**AKT1 substrate 1 (AKT1S1), Sus scrofa**

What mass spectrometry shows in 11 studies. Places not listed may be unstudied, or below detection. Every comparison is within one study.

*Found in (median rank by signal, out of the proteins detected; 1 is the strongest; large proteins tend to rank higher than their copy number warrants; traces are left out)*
skeletal muscle [rank 510 of 780 (1 study)]
longissimus dorsi muscle [rank 1400 of 5100 (1 study)]
skeletal muscle [rank 1300 of 3000 (1 study)]
heart left ventricle [rank 1600 of 3500 (1 study)]
left ventricle [rank 2200 of 5000 (1 study)]
right ventricle [rank 2300 of 5000 (1 study)]
left atrium [rank 2500 of 5200 (1 study)]
right atrium [rank 2600 of 5200 (1 study)]
liver [rank 2800 of 5600 (1 study)]
pancreas [rank 3100 of 6500 (2 studies, 1900 to 4300)]
pancreatic ductal organoids [rank 3600 of 8300 (1 study)]
endometrium [rank 2900 of 5100 (1 study)]
anterior pituitary cells [rank 4200 of 6400 (1 study)]

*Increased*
6 months vs 0 months old, large-body Lijiang pigs, in longissimus dorsi muscle of large-body Lijiang pigs: 1.8-fold (n=3)